**Caenorhabditis elegans exo-3 – DNA-(apurinic or apyrimidinic site) lyase [G5EBR7]**

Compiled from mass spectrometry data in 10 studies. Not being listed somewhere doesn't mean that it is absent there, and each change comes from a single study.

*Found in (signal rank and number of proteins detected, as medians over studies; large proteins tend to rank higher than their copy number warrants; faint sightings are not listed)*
  whole animal: rank 2600 of 5500 (2 studies, 2500 to 2600)
  whole organism: rank 2600 of 4800 (4 studies, 2100 to 2600)
  whole body: rank 2900 of 5100 (3 studies, 2600 to 3500)
  young adult: rank 3200 of 5400 (1 study)

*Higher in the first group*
  cisplatin (300 ug/ml, 6 h) vs untreated, in sek-1 mutants — 1-day-old adult Caenorhabditis elegans sek-1 mutant worms — 1.6-fold (n=4)